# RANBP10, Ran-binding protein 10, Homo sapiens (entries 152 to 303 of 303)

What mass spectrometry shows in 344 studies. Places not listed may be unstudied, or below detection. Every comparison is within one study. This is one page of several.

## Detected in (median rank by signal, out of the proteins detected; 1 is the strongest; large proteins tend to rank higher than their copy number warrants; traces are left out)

• neural stem cells	no. 4900 of 8400 (2 studies, 4700 to 5000)
• HT-1080 cells	no. 4900 of 8500 (2 studies, 4800 to 5000)
• DAOY cells	no. 4500 of 7000 (1 study)
• U2OS cells	no. 4600 of 7400 (9 studies, middle half 4200 to 4600)
• EA.hy926 cells	no. 4800 of 7900 (2 studies, 4500 to 5000)
• BE(2)-C cells	no. 4600 of 7400 (1 study)
• Flp-In 293 cells	no. 4700 of 7700 (1 study)
• brain endothelial cells	no. 4900 of 8500 (1 study)
• 1321N1 cells	no. 5600 of 11000 (1 study)
• 22Rv1 cells	no. 4600 of 7300 (1 study)
• MOLT-4 cells	no. 4200 of 6100 (1 study)
• iPSC-derived neuronal cells	no. 4700 of 7600 (1 study)
• U1 cells (Homo sapiens with Human immunodeficiency virus 1)	no. 4300 of 6400 (1 study)
• HaCaT cells (Homo sapiens with Human alphaherpesvirus 1)	no. 4400 of 6600 (1 study)
• aortic endothelial cells	no. 5000 of 8600 (1 study)
• cultured breast cell line	no. 4500 of 6900 (1 study)
• LPS141 cells	no. 4400 of 6600 (1 study)
• N/TERT-1 keratinocytes	no. 4500 of 6900 (1 study)
• U937 cells	no. 4500 of 6800 (2 studies, 4300 to 4700)
• MEL202 R625G-DEG cells	no. 4800 of 7900 (1 study)
• LNCaP AI cells	no. 4500 of 6700 (1 study)
• SU.86.86 cells	no. 4800 of 7900 (1 study)
• cancer cell lines	no. 4400 of 6600 (1 study)
• Ishikawa cells	no. 4500 of 6800 (1 study)
• lung endothelial cells	no. 5000 of 8500 (1 study)
• kidney endothelial cells	no. 5100 of 8500 (1 study)
• blood outgrowth endothelial cells	no. 5000 of 8300 (1 study)
• PC-3 cells	no. 4800 of 7600 (3 studies, 4400 to 4900)
• A549-hACE2 cells (Homo sapiens with Severe acute respiratory syndrome coronavirus 2)	no. 4500 of 6700 (1 study)
• prostate cancer organoids	no. 4600 of 7100 (1 study)
• SH-SY5Y cells	no. 5100 of 8400 (9 studies, middle half 4100 to 5300)
• NCI-H660 cells	no. 5400 of 9500 (1 study)
• HEK293 Flp-In cells	no. 5100 of 8400 (1 study)
• MelJuSo cells	no. 4500 of 6700 (1 study)
• liver endothelial cells	no. 5100 of 8400 (1 study)
• Caco-2 cells (Homo sapiens with Severe acute respiratory syndrome coronavirus 2)	no. 4800 of 7400 (1 study)
• Huh7 cells (Homo sapiens with Severe acute respiratory syndrome coronavirus 2)	no. 4900 of 7600 (1 study)
• Ramos cells	no. 4500 of 6600 (1 study)
• A549-hACE2 cells	no. 4600 of 6700 (1 study)
• ARPE-19 cells	no. 5100 of 8300 (1 study)
• MCF10A cells	no. 4800 of 7400 (3 studies, 2200 to 5200)
• leukemic stem/progenitor cells	no. 5000 of 7800 (1 study)
• KM12SM cells	no. 4600 of 6700 (1 study)
• induced pluripotent stem cells	no. 5000 of 7900 (8 studies, middle half 4300 to 5300)
• cardiac endothelial cells	no. 5200 of 8400 (1 study)
• EBC-1 cells	no. 4800 of 7100 (1 study)
• HFFF-TERT fibroblasts (Homo sapiens with Vaccinia virus)	no. 4800 of 7200 (1 study)
• pancreatic neuroendocrine neoplasm	no. 4800 of 7000 (1 study)
• HFFF-TERT fibroblasts (Homo sapiens with Human betaherpesvirus 5)	no. 5100 of 7800 (1 study)
• HFFF-TERT fibroblasts	no. 4800 of 7000 (1 study)
• H441 cells	no. 5100 of 7700 (2 studies, 4800 to 5500)
• CD34+ hematopoietic stem/progenitor cells	no. 4800 of 7000 (1 study)
• colon organoids	no. 5000 of 7500 (1 study)
• kidney tubular epithelial cells	no. 5600 of 9200 (1 study)
• ovarian tumor	no. 5500 of 8900 (1 study)
• NCI-H929 cells	no. 5400 of 8500 (1 study)
• embryoid bodies	no. 5000 of 7200 (1 study)
• HFFF-TERT fibroblasts (Homo sapiens with human cytomegalovirus)	no. 5100 of 7300 (1 study)
• IMR-90 cells	no. 5600 of 8500 (1 study)
• mobilized peripheral blood CD34+ cells	no. 5600 of 8300 (1 study)
• A549 cells (Homo sapiens with Influenza A virus)	no. 5800 of 8800 (2 studies, 5300 to 6300)
• prefrontal cortex	no. 5900 of 8500 (1 study)
• MAST109 cells	no. 6100 of 8700 (1 study)
• Mast97 cells	no. 6100 of 8700 (1 study)
• foreskin fibroblasts	no. 6200 of 8800 (1 study)

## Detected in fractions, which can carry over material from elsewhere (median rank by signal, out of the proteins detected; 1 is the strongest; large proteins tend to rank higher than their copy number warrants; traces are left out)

• SiHa cells, cytoplasm	no. 140 of 2200 (1 study)
• metastatic melanoma tissue, extracellular vesicles	no. 1500 of 6000 (1 study)

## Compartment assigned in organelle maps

• cytosol	HEK293 cells

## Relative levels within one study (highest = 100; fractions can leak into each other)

• HCC1937 cells 100, HCC70 cells 78, HCC1954 cells 76, MCF7 cells 68, down to HCC1569 cells 51
• BT-20 cells 100, HCC38 cells 90, SUM149PT cells 79, T47D cells 64, down to MDA-MB-157 cells 43
• HCC1937 cells 100, MDA-MB-453 cells 91, SUM185PE cells 78, HCC1599 cells 64, down to MDA-MB-231 cells 41
• embryonic stem cells 100, foreskin fibroblasts 40, embryoid bodies 34
• SK-MEL-3 cells 100, SK-MEL-1 cells 56, G-361 cells 37, A375 cells 36, down to RPMI-7951 cells 23
• TT cells 100, KYSE-270 cells 95, SU.86.86 cells 70, COR-L24 cells 7
• SK-MEL-2 cells 100, NCI-H2030 cells 95, SK-MEL-147 cells 69, A431 cells 65, down to LPS141 cells 42
• fractions of neural stem cells: cytosol 100, whole 85, nucleus 35

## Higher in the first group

• EBV infection (2 days) vs uninfected, in primary B cells isolated from human peripheral blood and cultured: 1.3x (n=3)
• EBV infection (4 days) vs uninfected, in primary B cells isolated from human peripheral blood and cultured: 1.5x (n=3)
• EBV infection (7 days) vs uninfected, in primary B cells isolated from human peripheral blood and cultured: 1.4x (n=3)
• bone marrow (immature) reticulocytes vs circulating reticulocytes, in human bone marrow reticulocytes vs human circulating reticulocytes isolated from peripheral blood: 2.1x (n=4)
• novel reassortant OROV infection vs mock, in brain organoids derived from human induced pluripotent stem cells: 1.6x (n=3)
• FBL knockdown vs scrambled control, 96 h, in cultured human cells: 1.3x (n=3)
• toxic epidermal necrolysis vs healthy skin, in pan-cytokeratin-positive keratinocytes laser-microdissected from FFPE skin biopsies of people: quantified only in TEN (n=5)
• gefitinib-resistant HCC827/GR vs parental HCC827, in human HCC827 lung adenocarcinoma cells: 1.6x (n=3)
• AAV5 triple transfection (72 h) vs mock transfection, in human FreeStyle 293-F (HEK293) suspension cells: 2.2x (n=3)
• Inflachromene (5 days) vs untreated, in proliferative early-passage human IMR90 lung fibroblasts: 1.8x (n=3)
• SW620 vs SW480 cells, in human SW620 colorectal adenocarcinoma cells vs human SW480 colorectal adenocarcinoma cells: 1.3x (n=3)
• 20 nm ammonium gold nanoparticles (15 µg/mL, 24 h) vs untreated, in undifferentiated human THP-1 monocytic cells: 1.7x (n=3)
• 2% DMSO vs N2B27 medium without DMSO, in human naive pluripotent stem cells differentiated in 2D culture toward trophectoderm: 1.5x
• CPSF6 knockdown vs non-silencing control, both at 37 °C, in human U-2 OS osteosarcoma cells: quantified only in CPSF6 KD 37 °C (n=4)

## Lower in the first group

• influenza A virus infection (18 h) vs mock, in human A549 cells: 1.5x (n=3)
• 24 h after induction vs uninduced, both DMSO vehicle, in chromatin fraction of human BLaER1 cells: 2.2x (n=3)
• embryoid body differentiation vs undifferentiated stem cells, in embryoid bodies differentiated from human HS980 embryonic stem cells vs human HS980 embryonic stem cells: 2.9x (n=3)
• Ngn2-induced neurons (18 days) vs hiPSCs, in human hiPSC-derived Ngn2-induced neurons vs human hiPSCs: 1.8x (n=2)
• day 8 vs day 0 of neuronal differentiation, in H9 human embryonic stem cells differentiating into induced neurons by NGN2 induction: 1.4x (n=2)
• day 10 vs day 0 of neuronal differentiation, in H9 human embryonic stem cells differentiating into induced neurons by NGN2 induction: 1.6x (n=2)
• day 12 vs day 0 of neuronal differentiation, in H9 human embryonic stem cells differentiating into induced neurons by NGN2 induction: 1.5x (n=2)
• day 7 of neuronal differentiation vs undifferentiated iPSCs, in human KOLF2.1J iPSCs differentiated into neurons in culture: 1.9x (n=5)
• day 10 of neuronal differentiation vs undifferentiated iPSCs, in human KOLF2.1J iPSCs differentiated into neurons in culture: 2x (n=5)
• day 14 of neuronal differentiation vs undifferentiated iPSCs, in human KOLF2.1J iPSCs differentiated into neurons in culture: 2.4x (n=5)
• day 21 of neuronal differentiation vs undifferentiated iPSCs, in human KOLF2.1J iPSCs differentiated into neurons in culture: 2.4x (n=5)
• day 28 of neuronal differentiation vs undifferentiated iPSCs, in human KOLF2.1J iPSCs differentiated into neurons in culture: 2x (n=5)
• chronic BRAF-inhibitor resistant vs parental, both DMSO-treated, in human K029A melanoma cells: 2.1x (n=3)
• IGF1 supplementation vs none, day 5 of differentiation, in primary human myotubes differentiated in culture from skeletal muscle myoblasts in serum-free medium: 2x (n=4)
• IGF1 supplementation vs none, day 7 of differentiation, in primary human myotubes differentiated in culture from skeletal muscle myoblasts in serum-free medium: 2.4x (n=4)
• IGF1 supplementation vs none, day 8 of differentiation, in primary human myotubes differentiated in culture from skeletal muscle myoblasts in serum-free medium: 2.5x (n=4)
• IGF1 supplementation vs none, day 9 of differentiation, in primary human myotubes differentiated in culture from skeletal muscle myoblasts in serum-free medium: 2.8x (n=4); this study has 2 more such comparisons
• 10 µM TBBPA vs DMSO (8 days), in in vitro differentiated human SGBS adipocytes: 1.5x (n=4)
• H2O2 (20 min) vs untreated, in chromatin fraction of human U2OS cells: 2x (n=4)

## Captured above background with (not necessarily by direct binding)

• 3xFLAG-UBE2H WT pull-down vs mock, in anti-FLAG pull-downs from human HEK293 cells: 120x (n=3)
• ubiquitin pull-down vs empty beads, in Strep-Tactin pull-downs from human HEK293T cell lysate: quantified only in ubiquitin (n=3)
• Strep-tagged ubiquitin pull-down vs empty beads, in Strep-Tactin pull-downs from human HEK293T whole cell extract: quantified only in Ub wild type (n=3)
• LCA5 pull-down vs RAF1 control pull-down, in Cas9 control cells, in Strep/FLAG-tag pull-downs from human HEK293T cells: 16x (n=4)
• LCA5 pull-down vs RAF1 control pull-down, in TTC30B knockout cells, in Strep/FLAG-tag pull-downs from human HEK293T cells: 56x (n=4)
• LCA5 pull-down vs RAF1 control pull-down, in TTC30A/B double knockout cells, in Strep/FLAG-tag pull-downs from human HEK293T cells: 40x (n=4)
• HA-PRRC2B long pull-down vs HA-mCherry control, in anti-HA pull-downs from human HEK293T cells transiently expressing HA-tagged proteins: quantified only in PRRC2B long (n=4)
• VPS72 antibody IP vs GFP antibody IP, in native mononucleosome chromatin immunoprecipitates from human HEK293T cells: quantified only in VPS72 IP (n=2)
• V5-CT45 pull-down vs V5 alone, in anti-V5 pull-downs from human OVCAR5 ovarian cancer cells: 18x (n=3)

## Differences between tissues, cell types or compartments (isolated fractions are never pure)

• primary adipocytes vs stromal vascular fraction, in Homo sapiens: 1.6x lower (n=7)
• nucleus vs cytosol, resting cells, in Homo sapiens CD4+ T cells: 1.7x higher (n=3)
• isolated cerebral vessels vs bulk cortical tissue, in cortical brain tissue of healthy adult humans: 2.7x higher (n=4)
• foreskin fibroblasts vs HS980 embryonic stem cells, in Homo sapiens: 2.5x lower (n=3)
• nuclear vs cytoplasmic fraction, mock-infected, in Homo sapiens foreskin fibroblasts: 3.6x higher (n=3)
• microsomes vs cell lysate, in human HEK293T cells expressing cleavable epitope-tagged REEP5: 1.4x higher (n=3)
• microsomes vs cell lysate, in human HEK293T cells expressing cleavable epitope-tagged SEC61b: 1.6x higher (n=3)
• hiPS cells vs HEK293 cells, both carrying inducible KRAB-dCas9, in Homo sapiens: 2.9x lower (n=3)
• nucleus vs whole cell input, in human neural stem cells: 2.2x lower (n=4)
• nucleus vs cytosol, in human neural stem cells: 2.8x lower (n=4)

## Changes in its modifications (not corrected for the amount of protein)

• S361 phosphorylation (Q6VN20): 10% serum (10 min) vs untreated, in human HaCaT cells: 38x higher (n=4)
• S361 phosphorylation (Q6VN20): doxycycline-induced KRAS G12D vs vehicle, in human iPSC-derived alveolar epithelial type 2 cells carrying doxycycline-inducible KRAS G12D: 1.5x lower (n=4)
• S361 phosphorylation (A0A0D9SEU5): 10 µM L41 (72 h) vs untreated, in human U251 glioblastoma cells: 2.7x lower (n=4)
• S365 phosphorylation (Q6VN20): 10% serum (10 min) vs untreated, in human cardiac myocytes (HCM) in culture: 2x lower (n=4)
• S365 phosphorylation (Q6VN20): 10% serum (10 min) vs untreated, in human DLD-1 cells: 1.6x lower (n=4)
• S365 phosphorylation (Q6VN20): MRTX1257 (24 h) vs DMSO, in human NCI-H358 lung cancer cells: 1.5x higher (n=4)
• S365 phosphorylation (Q6VN20): 10% serum (10 min) vs untreated, in human HaCaT cells: 3.1x lower (n=4)
• S365 phosphorylation (Q6VN20): 10% serum (10 min) vs untreated, in human MIA PaCa-2 cells: 1.9x lower (n=4)
• S365 phosphorylation (Q6VN20): cisplatin for 24 h vs untreated, V5-CT45 cells, in human OVCAR5 ovarian cancer cells: 1.9x higher (n=4)
• S365 phosphorylation (Q6VN20): LB-100 (4 µM, 12 h) vs untreated, in human SW-480 colorectal adenocarcinoma cells: 2.2x lower (n=4)
• S365 phosphorylation (Q6VN20): MRTX1257 (72 h) vs DMSO, in human SW837 colorectal cancer cells: 1.3x higher (n=4)
• S365 phosphorylation (Q6VN20): ionizing irradiation vs untreated, RNA-Bee lysis, in human U2OS osteosarcoma cells: 2.9x higher (n=3)
• S369 phosphorylation (Q6VN20): HBSS starvation (1 h) vs fed DMEM, in human A549 cells: 1.7x lower (n=6)
• S369 phosphorylation (Q6VN20): 10% serum (10 min) vs untreated, in human cardiac myocytes (HCM) in culture: 1.8x higher (n=4)
• S369 phosphorylation (Q6VN20): MRTX1257 (24 h) vs DMSO, in human NCI-H358 lung cancer cells: 2.2x lower (n=4)
• S369 phosphorylation (Q6VN20): 10% serum (10 min) vs untreated, in human HaCaT cells: 1.8x higher (n=4)
• S369 phosphorylation (Q6VN20): cisplatin for 24 h vs untreated, V5-CT45 cells, in human OVCAR5 ovarian cancer cells: 1.7x higher (n=4)
• S369 phosphorylation (A0A0D9SEU5): DYRK1A(WT)-SFB overexpression vs parental, in human RPE-1 retinal pigment epithelial cells: 1.6x higher (n=4)
• S369 phosphorylation (A0A0D9SEU5): kinase-dead DYRK1A(K188R)-SFB vs wild-type DYRK1A-SFB overexpression, in human RPE-1 retinal pigment epithelial cells: 1.7x lower (n=4)
• S369 phosphorylation (A0A0D9SEU5): 4 days vs 0 min of differentiation, in human pluripotent stem cells differentiating into cerebral organoids: 1.5x lower (n=4)
• S369 phosphorylation (A0A0D9SEU5): 8 days vs 0 min of differentiation, in human pluripotent stem cells differentiating into cerebral organoids: 1.6x lower (n=4)
• S369 phosphorylation (Q6VN20): MRTX1257 (72 h) vs DMSO, in human SW837 colorectal cancer cells: 1.4x higher (n=4)
• S490 phosphorylation (Q6VN20): 10% serum (10 min) vs untreated, in human HaCaT cells: 26x higher (n=4)
• S69 phosphorylation (Q6VN20): 10% serum (10 min) vs untreated, in human MIA PaCa-2 cells: 55x lower (n=4)